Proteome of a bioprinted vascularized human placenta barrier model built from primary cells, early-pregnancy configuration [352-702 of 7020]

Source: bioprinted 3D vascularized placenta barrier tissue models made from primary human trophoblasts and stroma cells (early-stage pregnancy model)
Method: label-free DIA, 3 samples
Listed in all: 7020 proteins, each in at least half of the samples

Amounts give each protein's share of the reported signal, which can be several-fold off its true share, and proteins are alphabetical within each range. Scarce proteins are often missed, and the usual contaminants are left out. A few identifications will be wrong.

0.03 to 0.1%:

| gene name | protein |
| --- | --- |
| ABCE1 | ATP-binding cassette sub-family E member 1 |
| ABCF1 | ATP-binding cassette sub-family F member 1 |
| ACADVL | Very long-chain specific acyl-CoA dehydrogenase, mitochondrial |
| ACO1 | Cytoplasmic aconitate hydratase |
| ADK | Adenosine kinase |
| AGL | Glycogen debranching enzyme |
| AHCY | Adenosylhomocysteinase |
| ALDOC | Fructose-bisphosphate aldolase C |
| AP1B1 | AP-1 complex subunit beta-1 |
| AP2A1 | AP-2 complex subunit alpha-1 |
| AP2B1 | AP-2 complex subunit beta |
| AP3B1 | AP-3 complex subunit beta-1 |
| APEH | Acylamino-acid-releasing enzyme |
| APOE | Apolipoprotein E |
| ARHGAP1 | Rho GTPase-activating protein 1 |
| ARL6IP5 | PRA1 family protein 3 |
| ARPC1B | Actin-related protein 2/3 complex subunit 1B |
| ASPH | Aspartyl/asparaginyl beta-hydroxylase |
| ATL3 | Atlastin-3 |
| ATP2B4 | Plasma membrane calcium-transporting ATPase 4 |
| ATP5MG | ATP synthase F(0) complex subunit g, mitochondrial |
| ATP6V1A | V-type proton ATPase catalytic subunit A |
| BOLA2 | BolA-like protein 2 |
| C1QBP | Complement component 1 Q subcomponent-binding protein, mitochondrial |
| CAPZA2 | F-actin-capping protein subunit alpha-2 |
| CARS1 | Cysteine--tRNA ligase, cytoplasmic |
| CAV1 | Caveolin-1 |
| CCDC22 | Coiled-coil domain-containing protein 22 |
| CD109 | CD109 antigen |
| CD55 | Complement decay-accelerating factor |
| CDC37 | Hsp90 co-chaperone Cdc37 |
| CKAP5 | Cytoskeleton-associated protein 5 |
| COL12A1 | Collagen alpha-1(XII) chain |
| COL6A2 | Collagen alpha-2(VI) chain |
| CORO1B | Coronin-1B |
| COTL1 | Coactosin-like protein |
| CPNE1 | Copine-1 |
| CPNE3 | Copine-3 |
| CRYZ | Quinone oxidoreductase |
| CSDE1 | Cold shock domain-containing protein E1 |
| CSRP1 | Cysteine and glycine-rich protein 1 |
| CTNNA1 | Catenin alpha-1 |
| CTNNB1 | Catenin beta-1 |
| CTNND1 | Catenin delta-1 |
| CTPS1 | CTP synthase 1 |
| CYFIP1 | Cytoplasmic FMR1-interacting protein 1 |
| CYP11A1 | Cholesterol side-chain cleavage enzyme, mitochondrial |
| CYP19A1 | Aromatase |
| DDX1 | ATP-dependent RNA helicase DDX1 |
| DHX15 | ATP-dependent RNA helicase DHX15 |
| DIAPH1 | Protein diaphanous homolog 1 |
| DNM2 | Dynamin-2 |
| DSG2 | Desmoglein-2 |
| ECH1 | Delta(3,5)-Delta(2,4)-dienoyl-CoA isomerase, mitochondrial |
| EEA1 | Early endosome antigen 1 |
| EGFR | Epidermal growth factor receptor |
| EHD1 | EH domain-containing protein 1 |
| EHD4 | EH domain-containing protein 4 |
| EIF2S2 | Eukaryotic translation initiation factor 2 subunit 2 |
| EIF3C | Eukaryotic translation initiation factor 3 subunit C |
| EIF3I | Eukaryotic translation initiation factor 3 subunit I |
| EIF3L | Eukaryotic translation initiation factor 3 subunit L |
| EIF5 | Eukaryotic translation initiation factor 5 |
| EIF5A | Eukaryotic translation initiation factor 5A-1 |
| EIF5B | Eukaryotic translation initiation factor 5B |
| EMC1 | ER membrane protein complex subunit 1 |
| EML2 | Echinoderm microtubule-associated protein-like 2 |
| ENDOD1 | Endonuclease domain-containing 1 protein |
| ERGIC1 | Endoplasmic reticulum-Golgi intermediate compartment protein 1 |
| ERP44 | Endoplasmic reticulum resident protein 44 |
| ESD | S-formylglutathione hydrolase |
| ESYT1 | Extended synaptotagmin-1 |
| ETF1 | Eukaryotic peptide chain release factor subunit 1 |
| EXOC1 | Exocyst complex component 1 |
| FARSB | Phenylalanine--tRNA ligase beta subunit |
| FH | Fumarate hydratase, mitochondrial |
| FKBP4 | Peptidyl-prolyl cis-trans isomerase FKBP4 |
| FLII | Protein flightless-1 homolog |
| GART | Trifunctional purine biosynthetic protein adenosine-3 |
| GDI1 | Rab GDP dissociation inhibitor alpha |
| GLUD1 | Glutamate dehydrogenase 1, mitochondrial |
| GNAI2 | Guanine nucleotide-binding protein G(i) subunit alpha-2 |
| GOLGB1 | Golgin subfamily B member 1 |
| GRK2 | Beta-adrenergic receptor kinase 1 |
| H1-5 | Histone H1.5 |
| HADHB | Trifunctional enzyme subunit beta, mitochondrial |
| HARS1 | Histidine--tRNA ligase, cytoplasmic |
| HEXB | Beta-hexosaminidase subunit beta |
| HK2 | Hexokinase-2 |
| HNRNPR | Heterogeneous nuclear ribonucleoprotein R |
| HNRNPUL2 | Heterogeneous nuclear ribonucleoprotein U-like protein 2 |
| HSD11B1 | 11-beta-hydroxysteroid dehydrogenase 1 |
| HSD17B4 | Peroxisomal multifunctional enzyme type 2 |
| HSPA9 | Stress-70 protein, mitochondrial |
| HSPH1 | Heat shock protein 105 kDa |
| IARS2 | Isoleucine--tRNA ligase, mitochondrial |
| IDH2 | Isocitrate dehydrogenase [NADP], mitochondrial |
| IGF2R | Cation-independent mannose-6-phosphate receptor |
| IKBIP | Inhibitor of nuclear factor kappa-B kinase-interacting protein |
| ILF2 | Interleukin enhancer-binding factor 2 |
| INF2 | Inverted formin-2 |
| IPO7 | Importin-7 |
| KARS1 | Lysine--tRNA ligase |
| KCTD12 | BTB/POZ domain-containing protein KCTD12 |
| KTN1 | Kinectin |
| LAMP1 | Lysosome-associated membrane glycoprotein 1 |
| LAP3 | Cytosol aminopeptidase |
| LMNB2 | Lamin-B2 |
| MAN2A1 | Alpha-mannosidase 2 |
| MAOA | Amine oxidase [flavin-containing] A |
| MAP2K7 | Dual specificity mitogen-activated protein kinase kinase 7 |
| MAP4 | Microtubule-associated protein 4 |
| MAPK14 | Mitogen-activated protein kinase 14 |
| MARS1 | Methionine--tRNA ligase, cytoplasmic |
| MMRN1 | Multimerin-1 |
| MPI | Mannose-6-phosphate isomerase |
| MT-CO2 | Cytochrome c oxidase subunit 2 |
| MYH10 | Myosin-10 |
| MYH14 | Myosin-14 |
| MYO1C | Unconventional myosin-Ic |
| NAGK | N-acetyl-D-glucosamine kinase |
| NANS | N-acetylneuraminate-9-phosphate synthase |
| NCKAP1 | Nck-associated protein 1 |
| NDRG1 | Protein NDRG1 |
| NNMT | Nicotinamide N-methyltransferase |
| NSF | Vesicle-fusing ATPase |
| NT5E | 5'-nucleotidase |
| NUDC | Nuclear migration protein nudC |
| NUP205 | Nuclear pore complex protein Nup205 |
| OGDH | 2-oxoglutarate dehydrogenase complex component E1 |
| OLA1 | Obg-like ATPase 1 |
| OTUB1 | Ubiquitin thioesterase OTUB1 |
| P3H1 | Prolyl 3-hydroxylase 1 |
| P4HA2 | Prolyl 4-hydroxylase subunit alpha-2 |
| PAFAH1B1 | Platelet-activating factor acetylhydrolase IB subunit beta |
| PAPSS2 | Bifunctional 3'-phosphoadenosine 5'-phosphosulfate synthase 2 |
| PCBP1 | Poly(rC)-binding protein 1 |
| PCYOX1 | Prenylcysteine oxidase 1 |
| PDCD4 | Programmed cell death protein 4 |
| PDIA5 | Protein disulfide-isomerase A5 |
| PDLIM5 | PDZ and LIM domain protein 5 |
| PFKL | ATP-dependent 6-phosphofructokinase, liver type |
| PGM2 | Phosphopentomutase |
| PGM3 | Phosphoacetylglucosamine mutase |
| PITRM1 | Presequence protease, mitochondrial |
| PLOD3 | Multifunctional procollagen lysine hydroxylase and glycosyltransferase LH3 |
| PPIA | Peptidyl-prolyl cis-trans isomerase A |
| PRDX2 | Peroxiredoxin-2 |
| PRDX5 | Peroxiredoxin-5, mitochondrial |
| PREP | Prolyl endopeptidase |
| PRMT1 | Protein arginine N-methyltransferase 1 |
| PRPF8 | Pre-mRNA-processing-splicing factor 8 |
| PRXL2A | Peroxiredoxin-like 2A |
| PSAT1 | Phosphoserine aminotransferase |
| PSMA1 | Proteasome subunit alpha type-1 |
| PSMA7 | Proteasome subunit alpha type-7 |
| PSMC3 | 26S proteasome regulatory subunit 6A |
| PSMD12 | 26S proteasome non-ATPase regulatory subunit 12 |
| PSMD5 | 26S proteasome non-ATPase regulatory subunit 5 |
| PTBP1 | Polypyrimidine tract-binding protein 1 |
| PTGR1 | Prostaglandin reductase 1 |
| PTX3 | Pentraxin-related protein PTX3 |
| RAB14 | Ras-related protein Rab-14 |
| RANGAP1 | Ran GTPase-activating protein 1 |
| RCC2 | Protein RCC2 |
| RCN1 | Reticulocalbin-1 |
| RPL11 | Large ribosomal subunit protein uL5 |
| RPL12 | Large ribosomal subunit protein uL11 |
| RPL13A | Large ribosomal subunit protein uL13 |
| RPL15 | Large ribosomal subunit protein eL15 |
| RPL17 | Large ribosomal subunit protein uL22 |
| RPL22 | Large ribosomal subunit protein eL22 |
| RPL24 | Large ribosomal subunit protein eL24 |
| RPL27A | Large ribosomal subunit protein uL15 |
| RPL3 | Large ribosomal subunit protein uL3 |
| RPL8 | Large ribosomal subunit protein uL2 |
| RPL9 | Large ribosomal subunit protein uL6 |
| RPS11 | Small ribosomal subunit protein uS17 |
| RPS15A | Small ribosomal subunit protein uS8 |
| RPS16 | Small ribosomal subunit protein uS9 |
| RPS25 | Small ribosomal subunit protein eS25 |
| RPS27A | Ubiquitin-ribosomal protein eS31 fusion protein |
| RPS4X | Small ribosomal subunit protein eS4, X isoform |
| RPS5 | Small ribosomal subunit protein uS7 |
| RPS6 | Small ribosomal subunit protein eS6 |
| RTCB | RNA-splicing ligase RtcB homolog |
| RUVBL2 | RuvB-like 2 |
| S100A11 | Protein S100-A11 |
| S100P | Protein S100-P |
| SCARB2 | Lysosome membrane protein 2 |
| SDHA | Succinate dehydrogenase [ubiquinone] flavoprotein subunit, mitochondrial |
| SEC22B | Vesicle-trafficking protein SEC22b |
| SEC24D | Protein transport protein Sec24D |
| SEPTIN7 | Septin-7 |
| SERPINB2 | Plasminogen activator inhibitor 2 |
| SET | Protein SET |
| SF3B3 | Splicing factor 3B subunit 3 |
| SFXN1 | Sideroflexin-1 |
| SLC25A24 | Mitochondrial adenyl nucleotide antiporter SLC25A24 |
| SLC4A1AP | Kanadaptin |
| SLK | STE20-like serine/threonine-protein kinase |
| SNRNP200 | U5 small nuclear ribonucleoprotein 200 kDa helicase |
| SPAG9 | C-Jun-amino-terminal kinase-interacting protein 4 |
| SSB | Lupus La protein |
| SSR1 | Translocon-associated protein subunit alpha |
| SSR4 | Translocon-associated protein subunit delta |
| STOM | Stomatin |
| STRAP | Serine-threonine kinase receptor-associated protein |
| STT3A | Dolichyl-diphosphooligosaccharide--protein glycosyltransferase subunit STT3A |
| SWAP70 | Switch-associated protein 70 |
| SYNCRIP | Heterogeneous nuclear ribonucleoprotein Q |
| TACSTD2 | Tumor-associated calcium signal transducer 2 |
| TAGLN2 | Transgelin-2 |
| TES | Testin |
| TGFBI | Transforming growth factor-beta-induced protein ig-h3 |
| TMED10 | Transmembrane emp24 domain-containing protein 10 |
| TMED2 | Transmembrane emp24 domain-containing protein 2 |
| TMED7 | Transmembrane emp24 domain-containing protein 7 |
| TMEM214 | Transmembrane protein 214 |
| TMEM43 | Transmembrane protein 43 |
| TMX1 | Thioredoxin-related transmembrane protein 1 |
| TPP2 | Tripeptidyl-peptidase 2 |
| TUBB4B | Tubulin beta-4B chain |
| UGDH | UDP-glucose 6-dehydrogenase |
| UNC45A | Protein unc-45 homolog A |
| UQCRC1 | Cytochrome b-c1 complex subunit 1, mitochondrial |
| UQCRC2 | Cytochrome b-c1 complex subunit 2, mitochondrial |
| USP14 | Ubiquitin carboxyl-terminal hydrolase 14 |
| USP5 | Ubiquitin carboxyl-terminal hydrolase 5 |
| VPS13C | Intermembrane lipid transfer protein VPS13C |
| XPNPEP1 | Xaa-Pro aminopeptidase 1 |

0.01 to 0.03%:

| gene | protein |
| --- | --- |
| ACOT7 | Cytosolic acyl coenzyme A thioester hydrolase |
| ADSS2 | Adenylosuccinate synthetase isozyme 2 |
| AHSA1 | Activator of 90 kDa heat shock protein ATPase homolog 1 |
| ALDH18A1 | Delta-1-pyrroline-5-carboxylate synthase |
| ALDH2 | Aldehyde dehydrogenase, mitochondrial |
| ALDH7A1 | Alpha-aminoadipic semialdehyde dehydrogenase |
| ALDH9A1 | 4-trimethylaminobutyraldehyde dehydrogenase |
| ANGPT2 | Angiopoietin-2 |
| ANP32B | Acidic leucine-rich nuclear phosphoprotein 32 family member B |
| APRT | Adenine phosphoribosyltransferase |
| ARRB1 | Beta-arrestin-1 |
| ASL | Argininosuccinate lyase |
| ATP5F1C | ATP synthase F(1) complex subunit gamma, mitochondrial |
| ATP5PB | ATP synthase peripheral stalk subunit b, mitochondrial |
| ATXN10 | Ataxin-10 |
| BASP1 | Brain acid soluble protein 1 |
| BZW2 | eIF5-mimic protein 1 |
| CACYBP | Calcyclin-binding protein |
| CAD | Multifunctional protein CAD |
| CAPG | Macrophage-capping protein |
| CBR1 | Carbonyl reductase [NADPH] 1 |
| CDH13 | Cadherin-13 |
| CLIP1 | CAP-Gly domain-containing linker protein 1 |
| CMAS | N-acylneuraminate cytidylyltransferase |
| COBLL1 | Cordon-bleu protein-like 1 |
| CPOX | Oxygen-dependent coproporphyrinogen-III oxidase, mitochondrial |
| DAD1 | Dolichyl-diphosphooligosaccharide--protein glycosyltransferase subunit DAD1 |
| DDX17 | Probable ATP-dependent RNA helicase DDX17 |
| DDX39B | Spliceosome RNA helicase DDX39B |
| DENND4C | DENN domain-containing protein 4C |
| DOCK9 | Dedicator of cytokinesis protein 9 |
| ECE1 | Endothelin-converting enzyme 1 |
| ECPAS | Proteasome adapter and scaffold protein ECM29 |
| EFTUD2 | 116 kDa U5 small nuclear ribonucleoprotein component |
| EIF3D | Eukaryotic translation initiation factor 3 subunit D |
| EIF3G | Eukaryotic translation initiation factor 3 subunit G |
| EIF3M | Eukaryotic translation initiation factor 3 subunit M |
| EIF4G2 | Eukaryotic translation initiation factor 4 gamma 2 |
| EIF6 | Eukaryotic translation initiation factor 6 |
| ENG | Endoglin |
| ERAP1 | Endoplasmic reticulum aminopeptidase 1 |
| ESYT2 | Extended synaptotagmin-2 |
| ETFA | Electron transfer flavoprotein subunit alpha, mitochondrial |
| F11R | Junctional adhesion molecule A |
| FDPS | Farnesyl pyrophosphate synthase |
| FKBP9 | Peptidyl-prolyl cis-trans isomerase FKBP9 |
| FLT1 | Vascular endothelial growth factor receptor 1 |
| GALNT2 | Polypeptide N-acetylgalactosaminyltransferase 2 |
| GLB1 | Beta-galactosidase |
| GOT2 | Aspartate aminotransferase, mitochondrial |
| GPD2 | Glycerol-3-phosphate dehydrogenase, mitochondrial |
| GSS | Glutathione synthetase |
| H2BC20P | Putative histone H2B type 2-C |
| HEXA | Beta-hexosaminidase subunit alpha |
| HNRNPA3 | Heterogeneous nuclear ribonucleoprotein A3 |
| HNRNPM | Heterogeneous nuclear ribonucleoprotein M |
| HSD17B10 | 3-hydroxyacyl-CoA dehydrogenase type-2 |
| HSD17B12 | Very-long-chain 3-oxoacyl-CoA reductase |
| INS | Insulin |
| LCP1 | Plastin-2 |
| LIMA1 | LIM domain and actin-binding protein 1 |
| MACROH2A1 | Core histone macro-H2A.1 |
| MAP1B | Microtubule-associated protein 1B |
| MAT2A | S-adenosylmethionine synthase isoform type-2 |
| MIF | Macrophage migration inhibitory factor |
| NAA15 | N-alpha-acetyltransferase 15, NatA auxiliary subunit |
| NBAS | NBAS subunit of NRZ tethering complex |
| NCEH1 | Neutral cholesterol ester hydrolase 1 |
| NPM1 | Nucleophosmin |
| OPA1 | Dynamin-like GTPase OPA1, mitochondrial |
| OXSR1 | Serine/threonine-protein kinase OSR1 |
| PABPC1 | Polyadenylate-binding protein 1 |
| PACSIN2 | Protein kinase C and casein kinase substrate in neurons protein 2 |
| PAK2 | Serine/threonine-protein kinase PAK 2 |
| PARP4 | Protein mono-ADP-ribosyltransferase PARP4 |
| PDLIM1 | PDZ and LIM domain protein 1 |
| PDS5A | Sister chromatid cohesion protein PDS5 homolog A |
| PDXP | Chronophin |
| PEBP1 | Phosphatidylethanolamine-binding protein 1 |
| PRDX3 | Thioredoxin-dependent peroxide reductase, mitochondrial |
| PRKCSH | Glucosidase 2 subunit beta |
| PSAP | Prosaposin |
| PTPN1 | Tyrosine-protein phosphatase non-receptor type 1 |
| PXDN | Peroxidasin homolog |
| RAB10 | Ras-related protein Rab-10 |
| RDX | Radixin |
| RECQL | ATP-dependent DNA helicase Q1 |
| REEP5 | Receptor expression-enhancing protein 5 |
| RNF213 | E3 ubiquitin-protein ligase RNF213 |
| RPL13 | Large ribosomal subunit protein eL13 |
| RPL18A | Large ribosomal subunit protein eL20 |
| RPL19 | Large ribosomal subunit protein eL19 |
| RPL27 | Large ribosomal subunit protein eL27 |
| RPL28 | Large ribosomal subunit protein eL28 |
| RPL30 | Large ribosomal subunit protein eL30 |
| RPS18 | Small ribosomal subunit protein uS13 |
| RPS19 | Small ribosomal subunit protein eS19 |
| SBDS | Ribosome maturation protein SBDS |
| SCCPDH | Saccharopine dehydrogenase-like oxidoreductase |
| SEC24C | Protein transport protein Sec24C |
| SFXN3 | Sideroflexin-3 |
| SLC16A3 | Monocarboxylate transporter 4 |
| SMC1A | Structural maintenance of chromosomes protein 1A |
| SPINT1 | Kunitz-type protease inhibitor 1 |
| SQOR | Sulfide:quinone oxidoreductase, mitochondrial |
| STAT1 | Signal transducer and activator of transcription 1-alpha/beta |
| SURF4 | Surfeit locus protein 4 |
| TM9SF3 | Transmembrane 9 superfamily member 3 |
| TMX3 | Protein disulfide-isomerase TMX3 |
| TPT1 | Translationally-controlled tumor protein |
| TWF1 | Twinfilin-1 |
| TWF2 | Twinfilin-2 |
| TXNL1 | Thioredoxin-like protein 1 |
| UBA2 | SUMO-activating enzyme subunit 2 |
| UBR2 | E3 ubiquitin-protein ligase UBR2 |
| UFL1 | E3 UFM1-protein ligase 1 |
| UPF1 | Regulator of nonsense transcripts 1 |
| VDAC3 | Non-selective voltage-gated ion channel VDAC3 |
| VPS26A | Vacuolar protein sorting-associated protein 26A |
| WEE1 | Wee1-like protein kinase |